Title: Bile acids in human serum from adults at risk for colorectal cancer, before mineral supplementation

Serum was collected at the start of a 90-day trial in which adults at elevated risk of colorectal cancer were to take calcium alone, a calcium-rich multimineral supplement derived from seaweed, or a maltodextrin placebo. These samples were taken before any supplement was given. A targeted triple-quadrupole method measured a panel of bile acids in absolute concentrations. Bile acids are made from cholesterol in the liver, conjugated to glycine or taurine, and modified by gut bacteria, and some have been linked to colon cancer risk.

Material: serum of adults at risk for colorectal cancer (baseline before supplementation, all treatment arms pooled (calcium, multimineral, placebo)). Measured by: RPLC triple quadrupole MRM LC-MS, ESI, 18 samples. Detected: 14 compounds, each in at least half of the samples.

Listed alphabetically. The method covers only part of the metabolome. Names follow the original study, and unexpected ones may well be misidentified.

name	seen in
3a,7a,12a-Trihydroxycholestanoic acid	17/18
Cholic acid	18/18
Deoxycholic acid	18/18
Glycochenodeoxycholic acid	18/18
Glycocholic acid	18/18
Glycodeoxycholic acid	17/18
Glycohyocholic acid	16/18
Glycoursodeoxycholic acid	18/18
Taurochenodeoxycholic acid	18/18
Taurocholic acid	18/18
Taurodeoxycholic acid	18/18
Taurohyodeoxycholic acid	17/18
Taurolithocholic acid	18/18
Tauroursodeoxycholic acid	18/18

The panel covers primary bile acids (cholic acid and its glycine and taurine conjugates, plus conjugates of chenodeoxycholic acid) and bacterially derived secondary bile acids such as deoxycholic, lithocholic and ursodeoxycholic acid conjugates. It also includes the cholesterol-to-bile-acid intermediate trihydroxycholestanoic acid. Because this is a targeted panel, bile acids outside it were not measured.